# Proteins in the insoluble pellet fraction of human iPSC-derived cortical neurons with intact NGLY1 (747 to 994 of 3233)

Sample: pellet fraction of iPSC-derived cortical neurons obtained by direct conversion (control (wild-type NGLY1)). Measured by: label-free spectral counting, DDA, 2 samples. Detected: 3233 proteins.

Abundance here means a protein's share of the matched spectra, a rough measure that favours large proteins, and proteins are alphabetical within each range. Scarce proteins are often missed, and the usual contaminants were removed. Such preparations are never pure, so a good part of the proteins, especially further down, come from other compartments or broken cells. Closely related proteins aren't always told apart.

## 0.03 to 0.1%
• ABCE1 ATP-binding cassette sub-family E member 1	usual location: cytoplasm and mitochondrion
• ACAA1 3-ketoacyl-CoA thiolase, peroxisomal	usual location: peroxisome
• ACAD8 Isobutyryl-CoA dehydrogenase, mitochondrial	usual location: mitochondrion
• ACAD9 Complex I assembly factor ACAD9, mitochondrial	usual location: mitochondrion
• ACADSB Short/branched chain specific acyl-CoA dehydrogenase, mitochondrial	usual location: mitochondrion
• ACP1 Low molecular weight phosphotyrosine protein phosphatase	usual location: cytoplasm
• ACSF2 Medium-chain acyl-CoA ligase ACSF2, mitochondrial	usual location: mitochondrion
• ACTN4 Alpha-actinin-4	usual location: nucleus and cytoplasm
• AFAP1 Actin filament-associated protein 1	usual location: cytoplasm and cytoskeleton
• AGK Acylglycerol kinase, mitochondrial	usual location: mitochondrion
• AGPAT4 1-acyl-sn-glycerol-3-phosphate acyltransferase delta	usual location: endoplasmic reticulum
• AK3 GTP:AMP phosphotransferase AK3, mitochondrial	usual location: mitochondrion
• ALDH6A1 Methylmalonate-semialdehyde/malonate-semialdehyde dehydrogenase [acylating], mitochondrial	usual location: mitochondrion
• APRT Adenine phosphoribosyltransferase	usual location: cytoplasm
• ARPC3 Actin-related protein 2/3 complex subunit 3	usual location: cytoplasm and cytoskeleton
• ARPC4 Actin-related protein 2/3 complex subunit 4	usual location: cytoplasm and cytoskeleton
• ASL Argininosuccinate lyase
• ATXN10 Ataxin-10	usual location: cytoplasm and perinuclear region
• BAG6 Large proline-rich protein BAG6	usual location: cytoplasm and cytosol
• BANF1 Barrier-to-autointegration factor	usual location: nucleus and chromosome
• BASP1 Brain acid soluble protein 1	usual location: cell membrane and cell projection
• BLVRA Biliverdin reductase A	usual location: cytoplasm and cytosol
• BZW1 eIF5-mimic protein 2
• BZW2 eIF5-mimic protein 1	usual location: cytoplasm
• C1QBP Complement component 1 Q subcomponent-binding protein, mitochondrial	usual location: mitochondrion and nucleus
• CASP3 Caspase-3	usual location: cytoplasm
• CBR1 Carbonyl reductase [NADPH] 1	usual location: cytoplasm
• CCAR1 Cell division cycle and apoptosis regulator protein 1	usual location: cytoplasm and perinuclear region
• CDK5 Cyclin-dependent kinase 5	usual location: cytoplasm and nucleus
• CELF1 CUGBP Elav-like family member 1	usual location: nucleus and cytoplasm
• CENPV Centromere protein V	usual location: chromosome and centromere
• CLASP1 CLIP-associating protein 1	usual location: cytoplasm and cytoskeleton
• CLGN Calmegin	usual location: endoplasmic reticulum
• CNDP2 Cytosolic non-specific dipeptidase	usual location: cytoplasm
• COMT Catechol O-methyltransferase	usual location: cytoplasm and cell membrane
• COPG2 Coatomer subunit gamma-2	usual location: cytoplasm and cytosol
• COPS3 COP9 signalosome complex subunit 3	usual location: cytoplasm and nucleus
• COQ8A Atypical kinase COQ8A, mitochondrial	usual location: mitochondrion
• CORO1B Coronin-1B	usual location: cytoplasm and cytoskeleton
• COTL1 Coactosin-like protein	usual location: cytoplasm and cytoskeleton
• COX4I1 Cytochrome c oxidase subunit 4 isoform 1, mitochondrial	usual location: mitochondrion
• CPNE1 Copine-1	usual location: nucleus and cytoplasm
• CPNE3 Copine-3	usual location: nucleus and cytoplasm
• CRAT Carnitine O-acetyltransferase	usual location: endoplasmic reticulum and peroxisome
• CSDE1 Cold shock domain-containing protein E1	usual location: cytoplasm and stress granule
• CTNNA1 Catenin alpha-1	usual location: cytoplasm and cytoskeleton
• CTSC Dipeptidyl peptidase 1	usual location: lysosome
• CUL3 Cullin-3	usual location: nucleus and Golgi
• CYB5R1 NADH-cytochrome b5 reductase 1	usual location: membrane
• CYC1 Cytochrome c1, heme protein, mitochondrial	usual location: mitochondrion
• DAP3 Small ribosomal subunit protein mS29	usual location: mitochondrion
• DBNL Drebrin-like protein	usual location: cytoplasm and cytoskeleton
• DDX18 ATP-dependent RNA helicase DDX18	usual location: nucleus and nucleolus
• DDX19A ATP-dependent RNA helicase DDX19A	usual location: cytoplasm and nucleus
• DDX39A ATP-dependent RNA helicase DDX39A	usual location: nucleus and cytoplasm
• DDX46 Probable ATP-dependent RNA helicase DDX46	usual location: nucleus and cajal body
• DECR1 2,4-dienoyl-CoA reductase [(3E)-enoyl-CoA-producing], mitochondrial	usual location: mitochondrion
• DLST Dihydrolipoyllysine-residue succinyltransferase component of 2-oxoglutarate dehydrogenase complex, mitochondrial	usual location: mitochondrion and nucleus
• DNM3 Dynamin-3	usual location: cytoplasm and cytoskeleton
• DNMT3A DNA (cytosine-5)-methyltransferase 3A	usual location: nucleus and chromosome
• DNMT3B DNA (cytosine-5)-methyltransferase 3B	usual location: nucleus
• DYNLL1 Dynein light chain 1, cytoplasmic	usual location: cytoplasm and cytoskeleton
• ECPAS Proteasome adapter and scaffold protein ECM29	usual location: endoplasmic reticulum and endosome
• EDC4 Enhancer of mRNA-decapping protein 4	usual location: cytoplasm and p-body
• EDIL3 EGF-like repeat and discoidin I-like domain-containing protein 3	usual location: secreted
• EIF2B3 Translation initiation factor eIF2B subunit gamma	usual location: cytoplasm and cytosol
• EIF2S2 Eukaryotic translation initiation factor 2 subunit 2	usual location: cytoplasm and cytosol
• EIF3I Eukaryotic translation initiation factor 3 subunit I	usual location: cytoplasm
• EIF3L Eukaryotic translation initiation factor 3 subunit L	usual location: cytoplasm
• ELMOD2 ELMO domain-containing protein 2
• ELOB Elongin-B	usual location: nucleus
• ENO2 Gamma-enolase	usual location: cytoplasm and cell membrane
• ERO1A ERO1-like protein alpha	usual location: endoplasmic reticulum and Golgi
• ERP44 Endoplasmic reticulum resident protein 44	usual location: endoplasmic reticulum
• ESYT1 Extended synaptotagmin-1	usual location: endoplasmic reticulum and cell membrane
• EXOC1 Exocyst complex component 1	usual location: midbody and midbody ring
• EXOC7 Exocyst complex component 7	usual location: cytoplasm and cytosol
• FAM98B Protein FAM98B	usual location: nucleus and cytoplasm
• FARP1 FERM, ARHGEF and pleckstrin domain-containing protein 1	usual location: cell membrane and synapse
• FDXR NADPH:adrenodoxin oxidoreductase, mitochondrial	usual location: mitochondrion
• FEN1 Flap endonuclease 1	usual location: nucleus and nucleolus
• FNBP1L Formin-binding protein 1-like	usual location: cytoplasm and cytoskeleton
• FTH1 Ferritin heavy chain	usual location: cytoplasm and lysosome
• FYN Tyrosine-protein kinase Fyn	usual location: cytoplasm and nucleus
• G3BP2 Ras GTPase-activating protein-binding protein 2	usual location: cytoplasm and stress granule
• GALK1 Galactokinase
• GALNT16 Polypeptide N-acetylgalactosaminyltransferase 16	usual location: Golgi
• GATM Glycine amidinotransferase, mitochondrial	usual location: mitochondrion and cytoplasm
• GDI2 Rab GDP dissociation inhibitor beta	usual location: cytoplasm and membrane
• GET3 ATPase GET3	usual location: cytoplasm and endoplasmic reticulum
• GNB2 Guanine nucleotide-binding protein G(I)/G(S)/G(T) subunit beta-2	usual location: cytoplasm and perinuclear region
• GOT2 Aspartate aminotransferase, mitochondrial	usual location: mitochondrion and cell membrane
• GSK3B Glycogen synthase kinase-3 beta	usual location: cytoplasm and nucleus
• GSTM3 Glutathione S-transferase Mu 3	usual location: cytoplasm
• H2AZ1/H2AZ2 Histone H2A.Z	usual location: nucleus and chromosome
• HDHD5 Haloacid dehalogenase-like hydrolase domain-containing 5
• HECTD4 Probable E3 ubiquitin-protein ligase HECTD4	usual location: membrane
• HNRNPLL Heterogeneous nuclear ribonucleoprotein L-like
• HSDL1 Inactive hydroxysteroid dehydrogenase-like protein 1	usual location: mitochondrion
• IDI1 Isopentenyl-diphosphate Delta-isomerase 1	usual location: peroxisome
• INPP5F Phosphatidylinositide phosphatase SAC2	usual location: membrane and clathrin-coated pit
• IPO4 Importin-4	usual location: cytoplasm and nucleus
• IRGQ Immunity-related GTPase family Q protein	usual location: lysosome and cytoplasmic vesicle
• ITGB1 Integrin beta-1	usual location: cell membrane and cell projection
• KDM1A Lysine-specific histone demethylase 1A	usual location: nucleus and chromosome
• KLC2 Kinesin light chain 2	usual location: cytoplasm and cytoskeleton
• L1CAM Neural cell adhesion molecule L1	usual location: cell membrane and cell projection
• L1TD1 LINE-1 type transposase domain-containing protein 1
• LANCL1 Glutathione S-transferase LANCL1	usual location: cytoplasm and cell membrane
• LARS2 Leucine--tRNA ligase, mitochondrial	usual location: mitochondrion
• LCMT1 Leucine carboxyl methyltransferase 1
• LDHA L-lactate dehydrogenase A chain	usual location: cytoplasm
• LIG3 DNA ligase 3	usual location: mitochondrion and nucleus
• LLGL1 Lethal(2) giant larvae protein homolog 1	usual location: early endosome membrane and Golgi
• LPCAT1 Lysophosphatidylcholine acyltransferase 1	usual location: endoplasmic reticulum and Golgi
• LRRC59 Leucine-rich repeat-containing protein 59	usual location: microsome membrane and endoplasmic reticulum
• MAP1A Microtubule-associated protein 1A	usual location: cytoplasm and cytoskeleton
• MAP2 Microtubule-associated protein 2	usual location: cytoplasm and cytoskeleton
• MARCKS Myristoylated alanine-rich C-kinase substrate	usual location: cell membrane and cytoplasm
• MCM5 DNA replication licensing factor MCM5	usual location: nucleus and chromosome
• MCM6 DNA replication licensing factor MCM6	usual location: nucleus and chromosome
• MCTS1 Malignant T-cell-amplified sequence 1	usual location: cytoplasm
• MLEC Malectin	usual location: endoplasmic reticulum
• MPST 3-mercaptopyruvate sulfurtransferase	usual location: cytoplasm and mitochondrion
• MRPS9 Small ribosomal subunit protein uS9m	usual location: mitochondrion
• MSH2 DNA mismatch repair protein Msh2	usual location: nucleus and chromosome
• MSI1 RNA-binding protein Musashi homolog 1	usual location: cytoplasm and nucleus
• MSN Moesin	usual location: cell membrane and cytoplasm
• MTCL3 Microtubule cross-linking factor 3	usual location: membrane
• MTHFD2 Bifunctional methylenetetrahydrofolate dehydrogenase/cyclohydrolase, mitochondrial	usual location: mitochondrion
• MYO1C Unconventional myosin-Ic	usual location: cytoplasm and nucleus
• NCALD Neurocalcin-delta
• NCDN Neurochondrin	usual location: cytoplasm and cytosol
• NIPSNAP2 Protein NipSnap homolog 2	usual location: mitochondrion
• NOMO1 BOS complex subunit NOMO1	usual location: endoplasmic reticulum
• NOMO3/NOMO2 BOS complex subunit NOMO3	usual location: endoplasmic reticulum
• NOVA2 RNA-binding protein Nova-2	usual location: nucleus
• NRAS GTPase NRas	usual location: cell membrane and Golgi
• NUP133 Nuclear pore complex protein Nup133	usual location: nucleus and nuclear pore complex
• NUP160 Nuclear pore complex protein Nup160	usual location: nucleus and nuclear pore complex
• OGA Protein O-GlcNAcase	usual location: nucleus and cytoplasm
• PAFAH1B2 Platelet-activating factor acetylhydrolase IB subunit alpha2	usual location: cytoplasm
• PAK2 Serine/threonine-protein kinase PAK 2	usual location: cytoplasm and nucleus
• PDXK Pyridoxal kinase	usual location: cytoplasm and cytosol
• PMPCB Mitochondrial-processing peptidase subunit beta	usual location: mitochondrion
• POLR2B DNA-directed RNA polymerase II subunit RPB2	usual location: nucleus
• PPP2R2A Serine/threonine-protein phosphatase 2A 55 kDa regulatory subunit B alpha isoform
• PRDX3 Thioredoxin-dependent peroxide reductase, mitochondrial	usual location: mitochondrion and cytoplasm
• PREX1 Phosphatidylinositol 3,4,5-trisphosphate-dependent Rac exchanger 1 protein	usual location: cytoplasm and cytosol
• PRPSAP2 Phosphoribosyl pyrophosphate synthase-associated protein 2
• PTBP1 Polypyrimidine tract-binding protein 1	usual location: nucleus
• PTCD3 Small ribosomal subunit protein mS39	usual location: mitochondrion
• QDPR Dihydropteridine reductase
• RAB10 Ras-related protein Rab-10	usual location: cytoplasmic vesicle membrane and Golgi
• RAB11B Ras-related protein Rab-11B	usual location: recycling endosome membrane and cytoplasmic vesicle
• RAB3GAP1 Rab3 GTPase-activating protein catalytic subunit	usual location: cytoplasm and endoplasmic reticulum
• RAB3GAP2 Rab3 GTPase-activating protein non-catalytic subunit	usual location: cytoplasm and endoplasmic reticulum
• RAB6A Ras-related protein Rab-6A	usual location: Golgi and cytoplasmic vesicle
• RAB6B Ras-related protein Rab-6B	usual location: Golgi and endoplasmic reticulum
• RAC1 Ras-related C3 botulinum toxin substrate 1	usual location: cell membrane and melanosome
• RALA Ras-related protein Ral-A	usual location: cell membrane and cleavage furrow
• RANBP1 Ran-specific GTPase-activating protein
• RAP1B Ras-related protein Rap-1b	usual location: cell membrane and cytoplasm
• RBM4 RNA-binding protein 4	usual location: nucleus and nucleolus
• RBMX RNA-binding motif protein, X chromosome	usual location: nucleus
• RCC1 Regulator of chromosome condensation	usual location: nucleus and chromosome
• RDH11 Retinol dehydrogenase 11	usual location: endoplasmic reticulum
• RO60 RNA-binding protein RO60	usual location: cytoplasm
• RPL12 Large ribosomal subunit protein uL11	usual location: cytoplasm
• RPL13A Large ribosomal subunit protein uL13	usual location: cytoplasm
• RPL18 Large ribosomal subunit protein eL18	usual location: cytoplasm and cytosol
• RPL21 Large ribosomal subunit protein eL21	usual location: cytoplasm and cytosol
• RPL23 Large ribosomal subunit protein uL14	usual location: cytoplasm
• RPL23A Large ribosomal subunit protein uL23	usual location: cytoplasm and nucleus
• RPL27 Large ribosomal subunit protein eL27	usual location: cytoplasm and cytosol
• RPL27A Large ribosomal subunit protein uL15	usual location: cytoplasm
• RPL28 Large ribosomal subunit protein eL28	usual location: cytoplasm
• RPL35 Large ribosomal subunit protein uL29	usual location: cytoplasm
• RPS12 Small ribosomal subunit protein eS12	usual location: cytoplasm and nucleus
• RPS17 Small ribosomal subunit protein eS17	usual location: cytoplasm and nucleus
• RPS19 Small ribosomal subunit protein eS19	usual location: cytoplasm and nucleus
• RPS27A Ubiquitin-ribosomal protein eS31 fusion protein	usual location: cytoplasm and nucleus
• RRP12 RRP12-like protein	usual location: nucleus and nucleolus
• RTRAF RNA transcription, translation and transport factor protein	usual location: nucleus and cytoplasm
• SAP18 Histone deacetylase complex subunit SAP18	usual location: nucleus and cytoplasm
• SARS2 Serine--tRNA ligase, mitochondrial	usual location: mitochondrion
• SCCPDH Saccharopine dehydrogenase-like oxidoreductase
• SEC23A Protein transport protein Sec23A	usual location: cytoplasmic vesicle and copii-coated vesicle membrane
• SEPTIN6 Septin-6	usual location: cytoplasm and cytoskeleton
• SF3B3 Splicing factor 3B subunit 3	usual location: nucleus
• SGPL1 Sphingosine-1-phosphate lyase 1	usual location: endoplasmic reticulum
• SLC25A1 Tricarboxylate transport protein, mitochondrial	usual location: mitochondrion
• SLC25A12 Electrogenic aspartate/glutamate antiporter SLC25A12, mitochondrial	usual location: mitochondrion
• SLK STE20-like serine/threonine-protein kinase	usual location: cytoplasm
• SNX4 Sorting nexin-4	usual location: early endosome membrane
• SNX6 Sorting nexin-6	usual location: early endosome and early endosome membrane
• SRP68 Signal recognition particle subunit SRP68	usual location: cytoplasm and nucleus
• SRSF6 Serine/arginine-rich splicing factor 6	usual location: nucleus
• SSRP1 FACT complex subunit SSRP1	usual location: nucleus and nucleolus
• SUGP2 SURP and G-patch domain-containing protein 2	usual location: nucleus
• SUN1 SUN domain-containing protein 1	usual location: nucleus
• SUPT16H FACT complex subunit SPT16	usual location: nucleus and chromosome
• TAGLN2 Transgelin-2
• TBCB Tubulin-folding cofactor B	usual location: cytoplasm and cytoskeleton
• TBCE Tubulin-specific chaperone E	usual location: cytoplasm and cytoskeleton
• TBRG4 FAST kinase domain-containing protein 4	usual location: mitochondrion
• TCERG1 Transcription elongation regulator 1	usual location: nucleus
• TECR Very-long-chain enoyl-CoA reductase	usual location: endoplasmic reticulum
• TMED10 Transmembrane emp24 domain-containing protein 10	usual location: endoplasmic reticulum and Golgi
• TMED9 Transmembrane emp24 domain-containing protein 9	usual location: endoplasmic reticulum and Golgi
• TMEFF1 Tomoregulin-1	usual location: cell membrane
• TMEM43 Transmembrane protein 43	usual location: endoplasmic reticulum and nucleus
• TMX1 Thioredoxin-related transmembrane protein 1	usual location: endoplasmic reticulum and mitochondrion
• TNPO3 Transportin-3	usual location: nucleus and cytoplasm
• TP53BP1 TP53-binding protein 1	usual location: nucleus and chromosome
• TRA2A Transformer-2 protein homolog alpha	usual location: nucleus
• TRIM2 Tripartite motif-containing protein 2	usual location: cytoplasm
• TXNL1 Thioredoxin-like protein 1	usual location: cytoplasm and nucleus
• U2AF2 Splicing factor U2AF 65 kDa subunit	usual location: nucleus
• UBA2 SUMO-activating enzyme subunit 2	usual location: cytoplasm and nucleus
• UBE2O (E3-independent) E2 ubiquitin-conjugating enzyme	usual location: cytoplasm and nucleus
• UQCRFS1 Cytochrome b-c1 complex subunit Rieske, mitochondrial	usual location: mitochondrion
• VAC14 Protein VAC14 homolog	usual location: endosome membrane and microsome membrane
• VPS4A Vacuolar protein sorting-associated protein 4A	usual location: late endosome membrane and midbody
• WASHC5 WASH complex subunit 5	usual location: cytoplasm and cytosol
• XPO7 Exportin-7	usual location: cytoplasm and nucleus
• YARS2 Tyrosine--tRNA ligase, mitochondrial	usual location: mitochondrion
• YWHAB 14-3-3 protein beta/alpha	usual location: cytoplasm and melanosome

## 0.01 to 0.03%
• ARHGDIA Rho GDP-dissociation inhibitor 1	usual location: cytoplasm
• BCKDHA 2-oxoisovalerate dehydrogenase subunit alpha, mitochondrial	usual location: mitochondrion
• BPHL Serine hydrolase BPHL	usual location: mitochondrion
• CAPZA1 F-actin-capping protein subunit alpha-1	usual location: cytoplasm and cytoskeleton
• FXR1 RNA-binding protein FXR1	usual location: cytoplasm and cytoplasmic ribonucleoprotein granule
• HEATR1 HEAT repeat-containing protein 1	usual location: nucleus and nucleolus
• IGF2R Cation-independent mannose-6-phosphate receptor	usual location: Golgi and endosome membrane
• MRPS27 Small ribosomal subunit protein mS27	usual location: cytoplasm and mitochondrion
• NME1 Nucleoside diphosphate kinase A	usual location: cytoplasm and nucleus
• PGRMC2 Membrane-associated progesterone receptor component 2	usual location: membrane and nucleus
• PPA2 Inorganic pyrophosphatase 2, mitochondrial	usual location: mitochondrion
• RECQL ATP-dependent DNA helicase Q1	usual location: nucleus
• RPL32 Large ribosomal subunit protein eL32	usual location: cytoplasm
• S100A11 Protein S100-A11	usual location: cytoplasm and nucleus
• SLC25A11 Mitochondrial 2-oxoglutarate/malate carrier protein	usual location: mitochondrion
• SNRNP70 U1 small nuclear ribonucleoprotein 70 kDa	usual location: nucleus and nucleoplasm
• TCAF1 TRPM8 channel-associated factor 1	usual location: cell membrane
• TSFM Elongation factor Ts, mitochondrial	usual location: mitochondrion
• UBE2I SUMO-conjugating enzyme UBC9	usual location: nucleus and cytoplasm
• VGF Neurosecretory protein VGF	usual location: secreted and cytoplasmic vesicle